Danio rerio trappc4 (Trafficking protein particle complex subunit) [F1QNE7]

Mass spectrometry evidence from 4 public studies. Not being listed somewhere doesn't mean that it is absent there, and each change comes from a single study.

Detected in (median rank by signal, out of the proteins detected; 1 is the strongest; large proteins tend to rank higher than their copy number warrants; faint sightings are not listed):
PAC2 cells | #1200 of 6400 (1 study)
larva | #3100 of 6000 (1 study)
sperm | #2900 of 4700 (1 study)
larval trunk | #3800 of 5700 (1 study)